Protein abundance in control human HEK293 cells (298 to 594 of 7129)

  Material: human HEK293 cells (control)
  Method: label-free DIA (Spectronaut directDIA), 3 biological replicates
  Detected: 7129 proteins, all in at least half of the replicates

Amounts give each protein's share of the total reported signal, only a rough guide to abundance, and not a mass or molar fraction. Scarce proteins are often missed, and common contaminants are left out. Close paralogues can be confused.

298. UBE2N, Ubiquitin-conjugating enzyme E2 N | 530 ppm
299. TMX1, Thioredoxin-related transmembrane protein 1 | 530 ppm
300. GPI, Glucose-6-phosphate isomerase | 530 ppm
301. TAGLN2, Transgelin-2 | 520 ppm
302. NOP2, 28S rRNA (cytosine(4447)-C(5))-methyltransferase | 520 ppm
303. NOP56, Nucleolar protein 56 | 520 ppm
304. SSBP1, Single-stranded DNA-binding protein, mitochondrial | 520 ppm
305. COX7C, Cytochrome c oxidase subunit 7C, mitochondrial | 520 ppm
306. SSR1, Translocon-associated protein subunit alpha | 520 ppm
307. RNPS1, RNA-binding protein with serine-rich domain 1 | 520 ppm
308. FUBP1, Far upstream element-binding protein 1 | 520 ppm
309. TPM4, Tropomyosin alpha-4 chain | 520 ppm
310. ACAT1, Acetyl-CoA acetyltransferase, mitochondrial | 510 ppm
311. HNRNPA0, Heterogeneous nuclear ribonucleoprotein A0 | 510 ppm
312. THRAP3, Thyroid hormone receptor-associated protein 3 | 510 ppm
313. BCAP31, B-cell receptor-associated protein 31 | 510 ppm
314. RAB5C, Ras-related protein Rab-5C | 510 ppm
315. EMD, Emerin | 510 ppm
316. TBCB, Tubulin-folding cofactor B | 510 ppm
317. LMAN2, Vesicular integral-membrane protein VIP36 | 510 ppm
318. PTGES3, Prostaglandin E synthase 3 | 510 ppm
319. NME1, Nucleoside diphosphate kinase A | 510 ppm
320. SLIRP, SRA stem-loop-interacting RNA-binding protein, mitochondrial | 510 ppm
321. RPL24, Large ribosomal subunit protein eL24 | 500 ppm
322. TFAM, Transcription factor A, mitochondrial | 500 ppm
323. RCN2, Reticulocalbin-2 | 500 ppm
324. SERPINH1, Serpin H1 | 500 ppm
325. LBR, Delta(14)-sterol reductase LBR | 500 ppm
326. PPP1CC, Serine/threonine-protein phosphatase PP1-gamma catalytic subunit | 490 ppm
327. AK2, Adenylate kinase 2, mitochondrial | 490 ppm
328. CCT3, T-complex protein 1 subunit gamma | 490 ppm
329. CBX3, Chromobox protein homolog 3 | 490 ppm
330. RPL13A, Large ribosomal subunit protein uL13 | 490 ppm
331. RALY, RNA-binding protein Raly | 490 ppm
332. PSMA7, Proteasome subunit alpha type-7 | 490 ppm
333. TCOF1, Treacle protein | 490 ppm
334. ETFA, Electron transfer flavoprotein subunit alpha, mitochondrial | 490 ppm
335. UQCRFS1, Cytochrome b-c1 complex subunit Rieske, mitochondrial | 480 ppm
336. FUS, RNA-binding protein FUS | 480 ppm
337. OAT, Ornithine aminotransferase, mitochondrial | 480 ppm
338. PDHA1, Pyruvate dehydrogenase E1 component subunit alpha, somatic form, mitochondrial | 480 ppm
339. CCT4, T-complex protein 1 subunit delta | 480 ppm
340. DCTN1, Dynactin subunit 1 | 480 ppm
341. DAD1, Dolichyl-diphosphooligosaccharide--protein glycosyltransferase subunit DAD1 | 480 ppm
342. PDIA4, Protein disulfide-isomerase A4 | 470 ppm
343. ACO2, Aconitate hydratase, mitochondrial | 470 ppm
344. ANP32A, Acidic leucine-rich nuclear phosphoprotein 32 family member A | 470 ppm
345. RPL23, Large ribosomal subunit protein uL14 | 470 ppm
346. ATP5F1D, ATP synthase F(1) complex subunit delta, mitochondrial | 470 ppm
347. TBCA, Tubulin-specific chaperone A | 470 ppm
348. RPL9, Large ribosomal subunit protein uL6 | 470 ppm
349. TKT, Transketolase | 470 ppm
350. RBM39, RNA-binding protein 39 | 470 ppm
351. DLD, Dihydrolipoyl dehydrogenase, mitochondrial | 470 ppm
352. PDHB, Pyruvate dehydrogenase E1 component subunit beta, mitochondrial | 460 ppm
353. RPL18, Large ribosomal subunit protein eL18 | 460 ppm
354. SLC3A2, Amino acid transporter heavy chain SLC3A2 | 460 ppm
355. MDN1, Midasin | 460 ppm
356. DEK, Protein DEK | 450 ppm
357. TIMM13, Mitochondrial import inner membrane translocase subunit Tim13 | 450 ppm
358. HMGA1, High mobility group protein HMG-I/HMG-Y | 450 ppm
359. RBBP4, Histone-binding protein RBBP4 | 450 ppm
360. GLRX3, Glutaredoxin-3 | 450 ppm
361. MAPRE1, Microtubule-associated protein RP/EB family member 1 | 450 ppm
362. NPM3, Nucleoplasmin-3 | 450 ppm
363. LSM3, U6 snRNA-associated Sm-like protein LSm3 | 440 ppm
364. AHSA1, Activator of 90 kDa heat shock protein ATPase homolog 1 | 440 ppm
365. SNRPA, U1 small nuclear ribonucleoprotein A | 440 ppm
366. APMAP, Adipocyte plasma membrane-associated protein | 440 ppm
367. SPTAN1, Spectrin alpha chain, non-erythrocytic 1 | 440 ppm
368. RAP1B, Ras-related protein Rap-1b | 440 ppm
369. EIF3G, Eukaryotic translation initiation factor 3 subunit G | 440 ppm
370. RACK1, Small ribosomal subunit protein RACK1 | 440 ppm
371. TCP1, T-complex protein 1 subunit alpha | 440 ppm
372. H1-10, Histone H1.10 | 440 ppm
373. RPL35, Large ribosomal subunit protein uL29 | 440 ppm
374. RPS10, Small ribosomal subunit protein eS10 | 440 ppm
375. SDHB, Succinate dehydrogenase [ubiquinone] iron-sulfur subunit, mitochondrial | 430 ppm
376. RPS5, Small ribosomal subunit protein uS7 | 430 ppm
377. EBNA1BP2, Probable rRNA-processing protein EBP2 | 430 ppm
378. CTSD, Cathepsin D | 430 ppm
379. IGF2BP1, Insulin-like growth factor 2 mRNA-binding protein 1 | 430 ppm
380. PEBP1, Phosphatidylethanolamine-binding protein 1 | 430 ppm
381. GLUD1, Glutamate dehydrogenase 1, mitochondrial | 430 ppm
382. MARCKSL1, MARCKS-related protein | 430 ppm
383. SOD2, Superoxide dismutase [Mn], mitochondrial | 420 ppm
384. MYL6, Myosin light polypeptide 6 | 420 ppm
385. PPA1, Inorganic pyrophosphatase | 420 ppm
386. SAFB2, Scaffold attachment factor B2 | 420 ppm
387. RPS7, Small ribosomal subunit protein eS7 | 420 ppm
388. ATP5ME, ATP synthase F(0) complex subunit e, mitochondrial | 420 ppm
389. NUDC, Nuclear migration protein nudC | 420 ppm
390. EPB41L2, Band 4.1-like protein 2 | 420 ppm
391. SF3B3, Splicing factor 3B subunit 3 | 410 ppm
392. HSPA4, Heat shock 70 kDa protein 4 | 410 ppm
393. PLD3, 5'-3' exonuclease PLD3 | 410 ppm
394. CKAP4, Cytoskeleton-associated protein 4 | 410 ppm
395. VAPA, Vesicle-associated membrane protein-associated protein A | 410 ppm
396. CCT5, T-complex protein 1 subunit epsilon | 410 ppm
397. ATP5F1C, ATP synthase F(1) complex subunit gamma, mitochondrial | 410 ppm
398. CAPZA1, F-actin-capping protein subunit alpha-1 | 400 ppm
399. EWSR1, RNA-binding protein EWS | 400 ppm
400. CALU, Calumenin | 400 ppm
401. UCHL1, Ubiquitin carboxyl-terminal hydrolase isozyme L1 | 400 ppm
402. MYH10, Myosin-10 | 400 ppm
403. ECH1, Delta(3,5)-Delta(2,4)-dienoyl-CoA isomerase, mitochondrial | 400 ppm
404. APRT, Adenine phosphoribosyltransferase | 400 ppm
405. ACTL6B, Actin-like protein 6B | 400 ppm
406. IMPDH2, Inosine-5'-monophosphate dehydrogenase 2 | 400 ppm
407. SUMO1, Small ubiquitin-related modifier 1 | 400 ppm
408. DLST, Dihydrolipoyllysine-residue succinyltransferase component of 2-oxoglutarate dehydrogenase complex, mitochondrial | 390 ppm
409. MARS1, Methionine--tRNA ligase, cytoplasmic | 390 ppm
410. SNRNP200, U5 small nuclear ribonucleoprotein 200 kDa helicase | 390 ppm
411. SF3A1, Splicing factor 3A subunit 1 | 390 ppm
412. PGD, 6-phosphogluconate dehydrogenase, decarboxylating | 390 ppm
413. LGALS3BP, Galectin-3-binding protein | 390 ppm
414. SF3A3, Splicing factor 3A subunit 3 | 390 ppm
415. PPP2R1A, Serine/threonine-protein phosphatase 2A 65 kDa regulatory subunit A alpha isoform | 390 ppm
416. MMUT, Methylmalonyl-CoA mutase, mitochondrial | 380 ppm
417. NUP93, Nuclear pore complex protein Nup93 | 380 ppm
418. SNRPF, Small nuclear ribonucleoprotein F | 380 ppm
419. RPL23A, Large ribosomal subunit protein uL23 | 380 ppm
420. HMGB3, High mobility group protein B3 | 380 ppm
421. SUPT16H, FACT complex subunit SPT16 | 380 ppm
422. ME2, NAD-dependent malic enzyme, mitochondrial | 380 ppm
423. HEXB, Beta-hexosaminidase subunit beta | 380 ppm
424. RPL38, Large ribosomal subunit protein eL38 | 380 ppm
425. STX7, Syntaxin-7 | 380 ppm
426. PSMA1, Proteasome subunit alpha type-1 | 380 ppm
427. POLB, DNA polymerase beta | 380 ppm
428. PPP1CA, Serine/threonine-protein phosphatase PP1-alpha catalytic subunit | 380 ppm
429. GTPBP4, GTP-binding protein 4 | 380 ppm
430. MYL12B/MYL12A, Myosin regulatory light chain 12B | 380 ppm
431. DHX15, ATP-dependent RNA helicase DHX15 | 370 ppm
432. HNRNPUL2, Heterogeneous nuclear ribonucleoprotein U-like protein 2 | 370 ppm
433. FLNB, Filamin-B | 370 ppm
434. PDCD5, Programmed cell death protein 5 | 370 ppm
435. RPL28, Large ribosomal subunit protein eL28 | 370 ppm
436. RPL19, Large ribosomal subunit protein eL19 | 360 ppm
437. ACP1, Low molecular weight phosphotyrosine protein phosphatase | 360 ppm
438. PLS3, Plastin-3 | 360 ppm
439. ALDH18A1, Delta-1-pyrroline-5-carboxylate synthase | 360 ppm
440. YWHAH, 14-3-3 protein eta | 360 ppm
441. NDUFB11, NADH dehydrogenase [ubiquinone] 1 beta subcomplex subunit 11, mitochondrial | 360 ppm
442. COX6C, Cytochrome c oxidase subunit 6C | 360 ppm
443. ZNF746, Zinc finger protein 746 | 360 ppm, detected in 2 of 3
444. IMMT, MICOS complex subunit MIC60 | 350 ppm
445. G3BP2, Ras GTPase-activating protein-binding protein 2 | 350 ppm
446. MLEC, Malectin | 350 ppm
447. FKBP1A, Peptidyl-prolyl cis-trans isomerase FKBP1A | 350 ppm
448. TOMM6, Mitochondrial import receptor subunit TOM6 homolog | 350 ppm
449. ATP5MG, ATP synthase F(0) complex subunit g, mitochondrial | 350 ppm
450. EIF4H, Eukaryotic translation initiation factor 4H | 350 ppm
451. PMPCB, Mitochondrial-processing peptidase subunit beta | 350 ppm
452. TMSB4X, Thymosin beta-4 | 350 ppm
453. SLC25A3, Solute carrier family 25 member 3 | 350 ppm
454. RBM4B, RNA-binding protein 4B | 350 ppm
455. RPS27, Small ribosomal subunit protein eS27 | 350 ppm
456. STT3A, Dolichyl-diphosphooligosaccharide--protein glycosyltransferase subunit STT3A | 350 ppm
457. RANGAP1, Ran GTPase-activating protein 1 | 350 ppm
458. TOMM22, Mitochondrial import receptor subunit TOM22 homolog | 350 ppm
459. SRRT, Serrate RNA effector molecule homolog | 350 ppm
460. ERO1A, ERO1-like protein alpha | 340 ppm
461. UQCRC1, Cytochrome b-c1 complex subunit 1, mitochondrial | 340 ppm
462. RPN2, Dolichyl-diphosphooligosaccharide--protein glycosyltransferase subunit 2 | 340 ppm
463. FAU, Ubiquitin-like FUBI-ribosomal protein eS30 fusion protein | 340 ppm
464. HSD17B4, Peroxisomal multifunctional enzyme type 2 | 340 ppm
465. RPS6, Small ribosomal subunit protein eS6 | 340 ppm
466. RCN1, Reticulocalbin-1 | 340 ppm
467. PRPF8, Pre-mRNA-processing-splicing factor 8 | 340 ppm
468. GNL3, Guanine nucleotide-binding protein-like 3 | 340 ppm
469. RCC2, Protein RCC2 | 340 ppm
470. API5, Apoptosis inhibitor 5 | 340 ppm
471. XRCC5, X-ray repair cross-complementing protein 5 | 340 ppm
472. ARF1, ADP-ribosylation factor 1 | 340 ppm
473. SEC61B, Protein transport protein Sec61 subunit beta | 340 ppm
474. PGAM5, Serine/threonine-protein phosphatase PGAM5, mitochondrial | 330 ppm
475. PELP1, Proline-, glutamic acid- and leucine-rich protein 1 | 330 ppm
476. DBN1, Drebrin | 330 ppm
477. TXNDC12, Thioredoxin domain-containing protein 12 | 330 ppm
478. SON, Protein SON | 330 ppm
479. CBX1, Chromobox protein homolog 1 | 330 ppm
480. RBM8A, RNA-binding protein 8A | 330 ppm
481. CHCHD3, MICOS complex subunit MIC19 | 330 ppm
482. PRPF19, Pre-mRNA-processing factor 19 | 330 ppm
483. CHD4, Chromodomain-helicase-DNA-binding protein 4 | 320 ppm
484. GAR1, H/ACA ribonucleoprotein complex subunit 1 | 320 ppm
485. SPTBN1, Spectrin beta chain, non-erythrocytic 1 | 320 ppm
486. RPL14, Large ribosomal subunit protein eL14 | 320 ppm
487. CACYBP, Calcyclin-binding protein | 320 ppm
488. PNPT1, Polyribonucleotide nucleotidyltransferase 1, mitochondrial | 320 ppm
489. SRSF10, Serine/arginine-rich splicing factor 10 | 320 ppm
490. SKP1, S-phase kinase-associated protein 1 | 320 ppm
491. HYOU1, Hypoxia up-regulated protein 1 | 320 ppm
492. HLA-B, HLA class I histocompatibility antigen, B alpha chain | 320 ppm
493. UQCRC2, Cytochrome b-c1 complex subunit 2, mitochondrial | 320 ppm
494. CLTA, Clathrin light chain A | 320 ppm
495. NAP1L4, Nucleosome assembly protein 1-like 4 | 320 ppm
496. PAICS, Bifunctional phosphoribosylaminoimidazole carboxylase/phosphoribosylaminoimidazole succinocarboxamide synthetase | 320 ppm
497. MCM3, DNA replication licensing factor MCM3 | 310 ppm
498. GDI2, Rab GDP dissociation inhibitor beta | 310 ppm
499. FKBP4, Peptidyl-prolyl cis-trans isomerase FKBP4 | 310 ppm
500. DLAT, Dihydrolipoyllysine-residue acetyltransferase component of pyruvate dehydrogenase complex, mitochondrial | 310 ppm
501. SSB, Lupus La protein | 310 ppm
502. CLIC1, Chloride intracellular channel protein 1 | 310 ppm
503. EZR, Ezrin | 310 ppm
504. IARS1, Isoleucine--tRNA ligase, cytoplasmic | 310 ppm
505. HDGFL2, Hepatoma-derived growth factor-related protein 2 | 310 ppm
506. HP1BP3, Heterochromatin protein 1-binding protein 3 | 310 ppm
507. UQCRB, Cytochrome b-c1 complex subunit 7 | 310 ppm
508. EMG1, Ribosomal RNA small subunit methyltransferase NEP1 | 310 ppm
509. LSM8, U6 snRNA-associated Sm-like protein LSm8 | 310 ppm
510. HEATR1, HEAT repeat-containing protein 1 | 310 ppm
511. SDHA, Succinate dehydrogenase [ubiquinone] flavoprotein subunit, mitochondrial | 310 ppm
512. PLEC, Plectin | 300 ppm
513. STOML2, Stomatin-like protein 2, mitochondrial | 300 ppm
514. IGF2BP3, Insulin-like growth factor 2 mRNA-binding protein 3 | 300 ppm
515. SMARCA5, SWI/SNF-related matrix-associated actin-dependent regulator of chromatin subfamily A member 5 | 300 ppm
516. LMAN1, Protein ERGIC-53 | 300 ppm
517. TPM3, Tropomyosin alpha-3 chain | 300 ppm
518. NDUFAF2, NADH dehydrogenase [ubiquinone] 1 alpha subcomplex assembly factor 2 | 300 ppm
519. RPL8, Large ribosomal subunit protein uL2 | 300 ppm
520. VDAC3, Non-selective voltage-gated ion channel VDAC3 | 300 ppm
521. PUF60, Poly(U)-binding-splicing factor PUF60 | 300 ppm
522. TMEM33, Transmembrane protein 33 | 300 ppm
523. DDB1, DNA damage-binding protein 1 | 300 ppm
524. ACIN1, Apoptotic chromatin condensation inducer in the nucleus | 300 ppm
525. SLC25A6, ADP/ATP translocase 3 | 300 ppm
526. HPRT1, Hypoxanthine-guanine phosphoribosyltransferase | 300 ppm
527. TOMM40, Mitochondrial import receptor subunit TOM40 homolog | 290 ppm
528. MAGOHB, Protein mago nashi homolog 2 | 290 ppm
529. CAND1, Cullin-associated NEDD8-dissociated protein 1 | 290 ppm
530. MTHFD2, Bifunctional methylenetetrahydrofolate dehydrogenase/cyclohydrolase, mitochondrial | 290 ppm
531. ACLY, ATP-citrate synthase | 290 ppm
532. PSIP1, PC4 and SFRS1-interacting protein | 290 ppm
533. ESYT1, Extended synaptotagmin-1 | 290 ppm
534. CA2, Carbonic anhydrase 2 | 290 ppm
535. ACADM, Medium-chain specific acyl-CoA dehydrogenase, mitochondrial | 290 ppm
536. PNN, Pinin | 290 ppm
537. SCP2, Sterol carrier protein 2 | 290 ppm
538. PRPF6, Pre-mRNA-processing factor 6 | 290 ppm
539. FEN1, Flap endonuclease 1 | 290 ppm
540. DIABLO, Diablo IAP-binding mitochondrial protein | 290 ppm
541. DPY30, Protein dpy-30 homolog | 290 ppm
542. AFG3L2, Mitochondrial inner membrane m-AAA protease component AFG3L2 | 290 ppm
543. EEF1E1, Eukaryotic translation elongation factor 1 epsilon-1 | 290 ppm
544. AGK, Acylglycerol kinase, mitochondrial | 290 ppm
545. ACOT7, Cytosolic acyl coenzyme A thioester hydrolase | 280 ppm
546. HADHA, Trifunctional enzyme subunit alpha, mitochondrial | 280 ppm
547. SLC25A4, ADP/ATP translocase 1 | 280 ppm
548. CBR1, Carbonyl reductase [NADPH] 1 | 280 ppm
549. EIF3B, Eukaryotic translation initiation factor 3 subunit B | 280 ppm
550. NDUFS3, NADH dehydrogenase [ubiquinone] iron-sulfur protein 3, mitochondrial | 280 ppm
551. SRM, Spermidine synthase | 280 ppm
552. NDUFB10, NADH dehydrogenase [ubiquinone] 1 beta subcomplex subunit 10 | 280 ppm
553. DDX18, ATP-dependent RNA helicase DDX18 | 280 ppm
554. CAD, Multifunctional protein CAD | 280 ppm
555. U2SURP, U2 snRNP-associated SURP motif-containing protein | 280 ppm
556. BOLA2, BolA-like protein 2 | 280 ppm
557. XRN2, 5'-3' exoribonuclease 2 | 280 ppm
558. CDC5L, Cell division cycle 5-like protein | 280 ppm
559. PEG10, Retrotransposon-derived protein PEG10 | 280 ppm
560. TIMM8B, Mitochondrial import inner membrane translocase subunit Tim8 B | 270 ppm
561. GRSF1, G-rich sequence factor 1 | 270 ppm
562. FUBP3, Far upstream element-binding protein 3 | 270 ppm
563. MOGS, Mannosyl-oligosaccharide glucosidase | 270 ppm
564. RRP1, Ribosomal RNA processing protein 1 homolog A | 270 ppm
565. ATIC, Bifunctional purine biosynthesis protein ATIC | 270 ppm
566. ACAA2, 3-ketoacyl-CoA thiolase, mitochondrial | 270 ppm
567. UBE2I, SUMO-conjugating enzyme UBC9 | 270 ppm
568. ZNF326, DBIRD complex subunit ZNF326 | 270 ppm
569. HSPH1, Heat shock protein 105 kDa | 270 ppm
570. CORO1C, Coronin-1C | 270 ppm
571. LONP1, Lon protease homolog, mitochondrial | 270 ppm
572. EIF3I, Eukaryotic translation initiation factor 3 subunit I | 270 ppm
573. GATD3, Glutamine amidotransferase-like class 1 domain-containing protein 3, mitochondrial | 270 ppm
574. RPL5, Large ribosomal subunit protein uL18 | 270 ppm
575. PSMA5, Proteasome subunit alpha type-5 | 270 ppm
576. SRP9, Signal recognition particle 9 kDa protein | 270 ppm
577. BLMH, Bleomycin hydrolase | 270 ppm
578. CTNNA1, Catenin alpha-1 | 270 ppm
579. NASP, Nuclear autoantigenic sperm protein | 270 ppm
580. RPL32, Large ribosomal subunit protein eL32 | 270 ppm
581. DDX27, Probable ATP-dependent RNA helicase DDX27 | 270 ppm
582. EXOSC4, Exosome complex component RRP41 | 260 ppm
583. PPIF, Peptidyl-prolyl cis-trans isomerase F, mitochondrial | 260 ppm
584. DARS2, Aspartate--tRNA ligase, mitochondrial | 260 ppm
585. GSTP1, Glutathione S-transferase P | 260 ppm
586. PSMC1, 26S proteasome regulatory subunit 4 | 260 ppm
587. TFRC, Transferrin receptor protein 1 | 260 ppm
588. VTA1, Vacuolar protein sorting-associated protein VTA1 homolog | 260 ppm
589. PRMT1, Protein arginine N-methyltransferase 1 | 260 ppm
590. GLA, Alpha-galactosidase A | 260 ppm
591. UBE2M, NEDD8-conjugating enzyme Ubc12 | 260 ppm
592. RPL21, Large ribosomal subunit protein eL21 | 260 ppm
593. GRPEL1, GrpE protein homolog 1, mitochondrial | 260 ppm
594. EBP, 3-beta-hydroxysteroid-Delta(8),Delta(7)-isomerase | 260 ppm